## Plasma proteins of pigs with abdominal sepsis on early airway pressure release ventilation versus sham-operated pigs at 36 hours

Female Yorkshire pigs underwent small-bowel ischemia-reperfusion followed by fecal clot implantation in the abdomen, which produces septic shock, and were ventilated from the time of injury with airway pressure release ventilation. This mode holds a high continuous airway pressure interrupted by brief releases, and was set using a time-controlled adaptive method. Controls had a sham laparotomy and conventional volume-controlled ventilation. Plasma taken 36 h into the experiment was depleted of its most abundant proteins and measured by label-free data-independent mass spectrometry.

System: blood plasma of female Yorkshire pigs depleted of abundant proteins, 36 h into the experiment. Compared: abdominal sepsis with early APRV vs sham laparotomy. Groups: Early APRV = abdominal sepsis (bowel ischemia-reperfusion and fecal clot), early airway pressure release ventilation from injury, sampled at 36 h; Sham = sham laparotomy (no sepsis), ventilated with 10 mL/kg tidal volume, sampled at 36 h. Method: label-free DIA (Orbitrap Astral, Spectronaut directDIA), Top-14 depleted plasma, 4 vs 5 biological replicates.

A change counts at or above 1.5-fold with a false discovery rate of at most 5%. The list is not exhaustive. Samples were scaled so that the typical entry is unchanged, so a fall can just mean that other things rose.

Of 1242 proteins compared, 168 were higher and 150 lower in “Early APRV” than in “Sham”.

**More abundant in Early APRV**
- BHMT Betaine--homocysteine S-methyltransferase 1; 35×, q=0.01
- PTGR1 Prostaglandin reductase 1; 17×, q=0.01
- GSTO1 Glutathione S-transferase omega-1; 16×, q=0.004
- TKFC Triokinase/FMN cyclase; 15×, q=0.004
- FBP1 Fructose-1,6-bisphosphatase 1; 15×, q=0.01
- ALDOB Fructose-bisphosphate aldolase; 14×, q=0.008
- EPHX2 Bifunctional epoxide hydrolase 2; 13×, q=0.01
- SORD Sorbitol dehydrogenase; 11×, q=0.01
- DDT D-dopachrome decarboxylase; 11×, q=0.01
- LOC106510200 Glutathione S-transferase; 11×, q=0.03
- CYB5A Cytochrome b5; 11×, q=0.04
- ALDH9A1 4-trimethylaminobutyraldehyde dehydrogenase; 10×, q=0.005
- DPYS Dihydropyrimidinase; 10×, q=0.02
- ADH1C alcohol dehydrogenase; 10×, q=0.01
- LOC100515185 Bile acid-CoA:amino acid N-acyltransferase; 9.6×, q=0.03
- RIDA 2-iminobutanoate/2-iminopropanoate deaminase; 7.9×, q=0.008
- ACO1 Cytoplasmic aconitate hydratase; 7×, q=0.03
- IDH1 Isocitrate dehydrogenase; 6.6×, q=0.005
- UGP2 UTP--glucose-1-phosphate uridylyltransferase; 6.3×, q=0.04
- GRHPR Glyoxylate and hydroxypyruvate reductase; 6.1×, q=0.008
- PRDX4 thioredoxin-dependent peroxiredoxin; 5.6×, q=0.002
- ACAT2 acetyl-CoA C-acetyltransferase; 5.6×, q=0.02
- PSME1 Proteasome activator complex subunit 1; 5.3×, q=0.003
- TIMP1 Metalloproteinase inhibitor 1; 5.3×, q=0.003
- A0A5G2R7F0 Glutathione S-transferase; 5.2×, q=0.02
- ECHDC1 Ethylmalonyl-CoA decarboxylase; 5×, q=0.02
- MT1E Metallothionein-1E; 4.9×, q=0.03
- ASL Argininosuccinate lyase; 4.9×, q=0.05
- FAH Fumarylacetoacetase; 4.7×, q=0.01
- TKT Transketolase; 4.6×, q=0.004
- LAP3 Cytosol aminopeptidase; 4.5×, q=0.004
- ADH5 S-(hydroxymethyl)glutathione dehydrogenase; 4.5×, q=0.02
- ASRGL1 Isoaspartyl peptidase/L-asparaginase; 4.5×, q=0.02
- GBE1 1,4-alpha-glucan branching enzyme 1; 4.5×, q=0.02
- GOT1 Aspartate aminotransferase, cytoplasmic; 4.3×, q=0.004
- P62802 Histone H4; 4.2×, q=0.05
- ACY1 Aminoacylase-1; 4.2×, q=0.04
- CNDP2 Cytosolic non-specific dipeptidase; 4.2×, q=0.004
- GCLC Glutamate--cysteine ligase; 4.1×, q=0.04
- HPRT1 Hypoxanthine-guanine phosphoribosyltransferase; 4×, q=0.01
- ST13 ST13 Hsp70 interacting protein; 4×, q=0.01
- PSMD5 26S proteasome non-ATPase regulatory subunit 5; 3.9×, q=0.003
- PGD 6-phosphogluconate dehydrogenase, decarboxylating; 3.9×, q=0.003
- try trypsin; 3.8×, q=0.005
- PFDN6 Prefoldin subunit 6; 3.8×, q=0.02
- CAT Catalase; 3.7×, q=0.04
- SERPINE1 Plasminogen activator inhibitor 1; 3.7×, q=0.003
- CA2 Carbonic anhydrase; 3.7×, q=0.004
- PTX3 Pentraxin-3; 3.6×, q=0.006
- VCP Transitional endoplasmic reticulum ATPase; 3.6×, q=0.004
- LMNA Prelamin-A/C; 3.6×, q=0.004
- AHCY Adenosylhomocysteinase; 3.6×, q=0.009
- PRTN3 Proteinase 3; 3.6×, q=0.009
- CAND1 Cullin-associated NEDD8-dissociated protein 1; 3.5×, q=0.01
- HSP90AA1 Heat shock protein HSP 90-alpha; 3.4×, q=0.005
- ATP6V1A H(+)-transporting two-sector ATPase; 3.4×, q=0.006
- NPEPPS Aminopeptidase; 3.3×, q=0.005
- AKR1A1 Aldo-keto reductase family 1 member A1; 3.3×, q=0.005
- RNH1 Ribonuclease inhibitor; 3.2×, q=0.008
- COL3A1 Collagen type III alpha 1 chain; 3.2×, q=0.003
- PLOD2 procollagen-lysine 5-dioxygenase; 3.2×, q=0.003
- EEF2 Eukaryotic translation elongation factor 2; 3.1×, q=0.004
- COL4A2 Collagen type IV alpha 2 chain; 3.1×, q=0.008
- HK3 hexokinase; 3×, q=0.01
- TALDO1 Transaldolase; 3×, q=0.02
- PGM3 Phosphoacetylglucosamine mutase; 3×, q=0.004
- DPP3 Dipeptidyl peptidase 3; 3×, q=0.005
- GPI Glucose-6-phosphate isomerase; 3×, q=0.003
- YWHAE 14-3-3 protein epsilon; 3×, q=0.01
- TXNRD1 Thioredoxin reductase 1, cytoplasmic; 3×, q=0.005
- HSP90AB1 Heat shock protein HSP 90-beta; 2.8×, q=0.007
- LAMC1 Laminin subunit gamma 1; 2.8×, q=0.005
- PYGL Alpha-1,4 glucan phosphorylase; 2.8×, q=0.04
- YWHAG 14-3-3 protein gamma; 2.8×, q=0.02
- NAXD ATP-dependent (S)-NAD(P)H-hydrate dehydratase; 2.8×, q=0.02
- CAPG Capping actin protein, gelsolin like; 2.8×, q=0.04
- ILF2 Interleukin enhancer-binding factor 2; 2.8×, q=0.04
- ILF3 Interleukin enhancer binding factor 3; 2.7×, q=0.01
- PI16 Peptidase inhibitor 16; 2.7×, q=0.005
- FGL2 Fibrinogen like 2; 2.6×, q=0.006
- COL4A1 Collagen type IV alpha 1 chain; 2.6×, q=0.01
- CYCS Cytochrome c; 2.6×, q=0.02
- CPA1 Carboxypeptidase A1; 2.6×, q=0.03
- UROD Uroporphyrinogen decarboxylase; 2.6×, q=0.01
- MDH1 Malate dehydrogenase, cytoplasmic; 2.6×, q=0.009
- FSCN1 Fascin; 2.6×, q=0.008
- POSTN Periostin; 2.6×, q=0.006
- SLC4A1 Anion exchange protein; 2.5×, q=0.005
- HSPA1B Heat shock 70 kDa protein 1B; 2.5×, q=0.02
- NME1 Nucleoside diphosphate kinase; 2.5×, q=0.01
- THBS4 Thrombospondin 4; 2.5×, q=0.003
- IMPA1 Inositol-1-monophosphatase; 2.5×, q=0.008
- VIM Vimentin; 2.5×, q=0.008
- CORO1A Coronin; 2.5×, q=0.003
- PRDX2 Peroxiredoxin-2; 2.4×, q=0.03
- VCAN Versican core protein; 2.4×, q=0.01
- PLOD3 procollagen-lysine 5-dioxygenase; 2.4×, q=0.006
- PABPC1 Polyadenylate-binding protein; 2.4×, q=0.05
- TAGLN Transgelin; 2.4×, q=0.008
- NME3 Nucleoside diphosphate kinase; 2.4×, q=0.02
- HBB Hemoglobin, beta; 2.4×, q=0.04
- YWHAZ 14-3-3 protein zeta/delta; 2.4×, q=0.006
- DCBLD2 Discoidin, CUB and LCCL domain containing 2; 2.3×, q=0.05
- PLOD1 Procollagen-lysine,2-oxoglutarate 5-dioxygenase 1; 2.3×, q=0.007
- YWHAH Tyrosine 3-monooxygenase/tryptophan 5-monooxygenase activation protein eta; 2.3×, q=0.04
- THOP1 Thimet oligopeptidase; 2.3×, q=0.04
- NME2 Nucleoside diphosphate kinase B; 2.3×, q=0.009
- SOD1 Superoxide dismutase [Cu-Zn]; 2.2×, q=0.02
- HSPA8 Heat shock cognate 71 kDa protein; 2.2×, q=0.01
- SERPINB1 Leukocyte elastase inhibitor; 2.2×, q=0.006
- AGL Glycogen debranching enzyme; 2.2×, q=0.04
- CKB Creatine kinase B-type; 2.2×, q=0.01
- A0A8W4FCZ3 Laminin G domain-containing protein; 2.2×, q=0.004
- FCGBP VWFD domain-containing protein; 2.2×, q=0.03
- FSTL3 Follistatin like 3; 2.2×, q=0.03
- FABP1 Fatty acid-binding protein, liver; 2.2×, q=0.03
- DSPP DSPP600; 2.2×, q=0.008
- CD248 CD248 molecule; 2.1×, q=0.01
- CTSB Cathepsin B; 2.1×, q=0.01
- LAMA2 Laminin subunit alpha 2; 2.1×, q=0.004
- SORT1 Sortilin 1; 2.1×, q=0.03
- GDI2 Rab GDP dissociation inhibitor beta; 2.1×, q=0.009
- PARK7 protein deglycase; 2×, q=0.009
- MMP9 Matrix metalloproteinase-9; 2×, q=0.02
- TNC Tenascin; 2×, q=0.01
- LTF Lactotransferrin; 2×, q=0.03
- SEMA7A Semaphorin 7A (John Milton Hagen blood group); 2×, q=0.01
- FOLR1 Folate receptor alpha; 2×, q=0.007
- SPR Sepiapterin reductase; 2×, q=0.03
- YWHAB 14-3-3 protein beta/alpha; 1.9×, q=0.009
- MFAP4 Microfibril associated protein 4; 1.9×, q=0.04
- PRDX6 Peroxiredoxin-6; 1.9×, q=0.01
- TIE1 receptor protein-tyrosine kinase; 1.9×, q=0.03
- COL6A3 Collagen type VI alpha 3 chain; 1.9×, q=0.007
- PSAP Prosaposin; 1.9×, q=0.02
- ACTR3 Actin-related protein 3; 1.9×, q=0.02
- COL1A2 Collagen type I alpha 2 chain; 1.8×, q=0.02
- MMRN1 Multimerin 1; 1.8×, q=0.05
- LDHA L-lactate dehydrogenase A chain; 1.8×, q=0.03
- ARPC3 Actin-related protein 2/3 complex subunit 3; 1.8×, q=0.03
- UGGT1 UDP-glucose glycoprotein glucosyltransferase 1; 1.8×, q=0.05
- RDX Radixin; 1.8×, q=0.01
- HMCN2 Hemicentin 2; 1.8×, q=0.03
- PGAM1 Phosphoglycerate mutase; 1.8×, q=0.02
- ENO1 phosphopyruvate hydratase; 1.8×, q=0.01
- IFI30 Gamma-interferon-inducible-lysosomal thiol reductase; 1.8×, q=0.01
- GANAB Neutral alpha-glucosidase AB; 1.8×, q=0.02
- TIMP2 Metalloproteinase inhibitor 2; 1.8×, q=0.01
- PEBP1 Phosphatidylethanolamine-binding protein 1; 1.8×, q=0.02
- RNPEP Aminopeptidase B isoform a; 1.8×, q=0.02
- PPIB Peptidyl-prolyl cis-trans isomerase; 1.8×, q=0.04
- COL6A2 Collagen type VI alpha 2 chain; 1.7×, q=0.04
- TPI1 Triosephosphate isomerase; 1.7×, q=0.009
- FABP3 Fatty acid-binding protein, heart; 1.7×, q=0.04
- GRN Granulin precursor; 1.7×, q=0.02
- FSTL1 Follistatin-related protein 1; 1.7×, q=0.01
- WDR1 WD repeat domain 1; 1.7×, q=0.01
- COL1A1 Collagen alpha-1(I) chain preproprotein; 1.7×, q=0.007
- MMP2 72 kDa type IV collagenase; 1.7×, q=0.01
- GDI1 Rab GDP dissociation inhibitor; 1.7×, q=0.04
- NID1 Nidogen 1; 1.7×, q=0.02
- HSPG2 Heparan sulfate proteoglycan 2; 1.7×, q=0.01
- NAGLU N-acetyl-alpha-glucosaminidase; 1.6×, q=0.03
- RPS27A Ubiquitin-ribosomal protein eS31 fusion protein; 1.6×, q=0.04
- PGK1 Phosphoglycerate kinase 1; 1.6×, q=0.02
- P4HB Protein disulfide-isomerase; 1.6×, q=0.04
- CHRD Chordin; 1.6×, q=0.03
- COL12A1 Collagen type XII alpha 1 chain; 1.5×, q=0.02

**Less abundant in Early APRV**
- A0A8W4FNE8 Ig-like domain-containing protein; 14×, q=0.003
- LOC100520832 C-type lectin domain-containing protein; 8.5×, q=0.003
- APOC2 Apolipoprotein C-II; 5.7×, q=0.003
- LOC100624628 C-type lectin domain-containing protein; 5.6×, q=0.003
- APOC3 Apolipoprotein C-III; 4.8×, q=0.004
- C4A Complement C4A (Rodgers blood group); 4.7×, q=0.004
- APOC4 Apolipoprotein C-IV; 4.4×, q=0.01
- MYH9 Myosin-9; 4.4×, q=0.003
- BPIFA1 BPI fold-containing family A member 1; 4.2×, q=0.003
- MYL9 Myosin regulatory light polypeptide 9; 4.2×, q=0.02
- A0A287BS91 Globin domain-containing protein; 4×, q=0.002
- SPP2 Secreted phosphoprotein 24; 3.9×, q=0.003
- LOC100515741 UDP-glucuronosyltransferase; 3.5×, q=0.006
- MYH11 Myosin-11; 3.5×, q=0.003
- PGM5 Phosphoglucomutase 5; 3.5×, q=0.003
- MASP2 MBL associated serine protease 2; 3.3×, q=0.004
- HSPD1 60 kDa heat shock protein, mitochondrial; 3.2×, q=0.007
- ARSG Arylsulfatase G; 3.2×, q=0.003
- CHL1 Cell adhesion molecule L1 like; 3.2×, q=0.003
- TNNI2 Troponin I, fast skeletal muscle; 3.1×, q=0.03
- CD58 CD58 molecule; 3.1×, q=0.03
- A0A287BPA1 40S ribosomal protein S6; 3.1×, q=0.02
- APOR Apolipoprotein R; 3.1×, q=0.008
- C1R complement subcomponent C1r; 3×, q=0.01
- F5 Coagulation factor V; 3×, q=0.009
- MYOZ1 Myozenin-1; 3×, q=0.02
- TCAP Titin-cap; 3×, q=0.02
- HNRNPK Heterogeneous nuclear ribonucleoprotein K; 2.9×, q=0.02
- APOB Apolipoprotein B; 2.8×, q=0.003
- PGM2 Phosphoglucomutase 2; 2.8×, q=0.04
- C1S Complement C1s subcomponent; 2.7×, q=0.01
- F13A1 Coagulation factor XIII A chain; 2.7×, q=0.003
- NICOL1 NELL2-interacting cell ontogeny regulator 1; 2.7×, q=0.003
- RBP4 Retinol-binding protein 4; 2.6×, q=0.004
- CCL16 C-C motif chemokine; 2.6×, q=0.003
- PON1 Paraoxonase; 2.6×, q=0.003
- ACSS2 Propionate--CoA ligase; 2.6×, q=0.007
- MYL12B Myosin light chain 12B; 2.6×, q=0.008
- LCAT Phosphatidylcholine-sterol acyltransferase; 2.5×, q=0.005
- APOM Apolipoprotein M; 2.5×, q=0.004
- A0A286ZQ00 C-C motif chemokine; 2.5×, q=0.008
- C8B Complement component C8 beta chain; 2.5×, q=0.003
- LOC100517145 Complement C3; 2.5×, q=0.004
- CRP C-reactive protein; 2.4×, q=0.004
- C8G Complement C8 gamma chain; 2.4×, q=0.004
- TFRC Transferrin receptor protein 1; 2.4×, q=0.004
- SEMA4A Semaphorin 4A; 2.3×, q=0.03
- CACNA2D1 Calcium voltage-gated channel auxiliary subunit alpha2delta 1; 2.3×, q=0.004
- APCS Serum amyloid P-component; 2.3×, q=0.04
- AFM Afamin; 2.3×, q=0.003
- C8A Complement C8 alpha chain; 2.3×, q=0.004
- EIF3A Eukaryotic translation initiation factor 3 subunit A; 2.3×, q=0.01
- APMAP Adipocyte plasma membrane-associated protein; 2.3×, q=0.003
- MBL1 Mannose-binding protein A; 2.3×, q=0.03
- C3 Complement C3; 2.3×, q=0.01
- ATRN Attractin; 2.3×, q=0.005
- ApoN Apolipoprotein F; 2.3×, q=0.003
- A0A5G2R9V1 Ig-like domain-containing protein; 2.2×, q=0.04
- F13B Coagulation factor XIII B chain; 2.2×, q=0.04
- C4BPB Complement component 4 binding protein beta; 2.2×, q=0.004
- C4BPA Complement component 4 binding protein alpha; 2.2×, q=0.004
- VTN Vitronectin; 2.2×, q=0.01
- CNTN3 Contactin-3; 2.2×, q=0.01
- NCKAP5 NCK associated protein 5; 2.2×, q=0.008
- CPN1 Carboxypeptidase N catalytic chain; 2.1×, q=0.003
- C1QC Complement C1q C chain; 2.1×, q=0.02
- EIF2S3 Eukaryotic translation initiation factor 2 subunit 3; 2.1×, q=0.008
- MYL6 Myosin light polypeptide 6; 2.1×, q=0.01
- ANGPTL3 Angiopoietin like 3; 2.1×, q=0.009
- COL5A2 Collagen alpha-2(V) chain; 2.1×, q=0.02
- FAM20C Extracellular serine/threonine protein kinase FAM20C isoform X1; 2.1×, q=0.01
- NELL2 Protein kinase C-binding protein NELL2; 2.1×, q=0.007
- C1QA Complement C1q subcomponent subunit A; 2×, q=0.01
- LECT2 Leukocyte cell derived chemotaxin 2; 2×, q=0.05
- IGFBP5 Insulin-like growth factor-binding protein 5; 2×, q=0.02
- A0A8W4FHP1 CD99 antigen; 2×, q=0.01
- HRG Histidine-rich glycoprotein; 2×, q=0.004
- BTD Biotinidase; 2×, q=0.005
- GPLD1 Phosphatidylinositol-glycan-specific phospholipase D; 2×, q=0.02
- APOE Apolipoprotein E; 2×, q=0.008
- SERPIND1 Heparin cofactor 2; 2×, q=0.003
- CTNNA1 Catenin alpha-1; 2×, q=0.03
- C2 Complement C2; 2×, q=0.03
- KNG1 Kininogen 1; 2×, q=0.004
- APOA2 Apolipoprotein A-II; 2×, q=0.009
- SAMHD1 Deoxynucleoside triphosphate triphosphohydrolase SAMHD1; 1.9×, q=0.03
- F10 Coagulation factor X; 1.9×, q=0.01
- HGFAC HGF activator; 1.9×, q=0.006
- PRG4 Proteoglycan 4; 1.9×, q=0.01
- GNPTG N-acetylglucosamine-1-phosphate transferase subunit gamma; 1.9×, q=0.01
- HPX Hemopexin; 1.9×, q=0.004
- COL11A1 Collagen type XI alpha 1 chain; 1.9×, q=0.02
- ITIH2 Inter-alpha-trypsin inhibitor heavy chain H2; 1.9×, q=0.02
- PROS1 Vitamin K-dependent protein S; 1.9×, q=0.008
- PCYOX1 Prenylcysteine oxidase 1; 1.9×, q=0.02
- C6 Complement component C6; 1.9×, q=0.02
- ANKRD12 Ankyrin repeat domain 12; 1.9×, q=0.02
- F11 Coagulation factor XI; 1.9×, q=0.01
- C1QB Complement C1q B chain; 1.9×, q=0.02
- VNN3 Pantetheinase; 1.8×, q=0.008
- MGAM Maltase-glucoamylase; 1.8×, q=0.009
- LOC110258309 Uncharacterized protein; 1.8×, q=0.02
- MST1 Hepatocyte growth factor-like protein; 1.8×, q=0.02
- CFI Complement factor I; 1.8×, q=0.007
- C5 Complement C5; 1.8×, q=0.01
- PGLYRP2 N-acetylmuramoyl-L-alanine amidase; 1.8×, q=0.02
- IL1RAP Interleukin 1 receptor accessory protein; 1.8×, q=0.02
- CPN2 Carboxypeptidase N subunit 2; 1.8×, q=0.01
- ALB Albumin; 1.8×, q=0.004
- PTPRZ1 protein-tyrosine-phosphatase; 1.8×, q=0.03
- QSOX1 Sulfhydryl oxidase; 1.7×, q=0.01
- AMBP Protein AMBP; 1.7×, q=0.009
- PTPRJ protein-tyrosine-phosphatase; 1.7×, q=0.05
- CFB Complement factor B; 1.7×, q=0.01
- SMPDL3B Sphingomyelin phosphodiesterase acid like 3B; 1.7×, q=0.01
- NCAM1 Neural cell adhesion molecule 1; 1.7×, q=0.009
- SERPINA5 Plasma serine protease inhibitor preproprotein; 1.7×, q=0.03
- IGFALS Acid-labile subunit; 1.7×, q=0.02
- PLG Plasminogen; 1.7×, q=0.01
- HEG1 Heart development protein with EGF like domains 1; 1.7×, q=0.03
- CFP Complement factor properdin; 1.7×, q=0.01
- PZP Pregnancy zone protein; 1.7×, q=0.009
- IGF2 Insulin-like growth factor 2; 1.7×, q=0.04
- ARHGAP28 Rho GTPase activating protein 28; 1.7×, q=0.01
- F9 Coagulation factor IX; 1.7×, q=0.02
- F2 Prothrombin; 1.7×, q=0.03
- SUSD5 Sushi domain containing 5; 1.7×, q=0.03
- ACE Angiotensin-converting enzyme; 1.7×, q=0.02
- HP Haptoglobin; 1.6×, q=0.01
- PLA2G7 Platelet-activating factor acetylhydrolase; 1.6×, q=0.03
- SERPINA3-2 Alpha-1-antichymotrypsin 2; 1.6×, q=0.01
- ITIH1 Inter-alpha-trypsin inhibitor heavy chain H1; 1.6×, q=0.02
- PTPRG protein-tyrosine-phosphatase; 1.6×, q=0.009
- EXTL2 Exostosin like glycosyltransferase 2; 1.6×, q=0.01
- ANG Angiogenin; 1.6×, q=0.04
- F12 Coagulation factor XII; 1.6×, q=0.01
- APOH Beta-2-glycoprotein 1; 1.6×, q=0.02
- SERPING1 Plasma protease C1 inhibitor; 1.6×, q=0.03
- FLNA Filamin A; 1.6×, q=0.05
- GPX3 glutathione peroxidase; 1.6×, q=0.02
- ME1 Malic enzyme; 1.6×, q=0.02
- GC Vitamin D-binding protein; 1.6×, q=0.02
- CAPN1 Calpain-1 catalytic subunit; 1.6×, q=0.04
- A0A8W4FMA6 LRRCT domain-containing protein; 1.6×, q=0.04
- SERPINA7 Thyroxine-binding globulin; 1.6×, q=0.01
- AGA Aspartylglucosaminidase; 1.6×, q=0.02
- SERPINC1 Antithrombin-III; 1.6×, q=0.02
- ADAMTS13 ADAM metallopeptidase with thrombospondin type 1 motif 13; 1.6×, q=0.01
- CD55 CD55 molecule (Cromer blood group); 1.5×, q=0.02
- AZGP1 Alpha-2-glycoprotein 1, zinc-binding; 1.5×, q=0.03

Many of the proteins higher in septic animals are cytosolic liver enzymes, including betaine-homocysteine methyltransferase, aldolase B, fructose-1,6-bisphosphatase, sorbitol dehydrogenase, argininosuccinate lyase and fumarylacetoacetase, consistent with leakage from injured hepatocytes. Apolipoproteins C-II, C-III and C-IV are lower, in line with the lipoprotein changes known in sepsis. A similar pattern is seen in septic pigs on low tidal volume ventilation, so it mainly reflects the septic injury rather than the ventilation mode; the groups came from separately conducted experiments, so some batch difference cannot be ruled out.